# Copper resistance protein A, multi-copper oxidase (copA), Cupriavidus necator [Q0JZ57]

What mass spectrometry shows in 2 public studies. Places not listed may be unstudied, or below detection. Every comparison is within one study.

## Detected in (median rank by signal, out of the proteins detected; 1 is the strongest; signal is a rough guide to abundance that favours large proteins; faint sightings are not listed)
  cultured cells	rank 280 of 3100 (2 studies, 180 to 380)

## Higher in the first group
  Cupriavidus necator H16 cells from substrate-limited chemostats; dilution rate 0.25 per h vs 0.05 per h, both formate-limited: 3.3x (n=4)
  Cupriavidus necator H16 strain 2071 autotrophic cultures; 5% CO2 vs 0.05% CO2: 1.7x (n=3)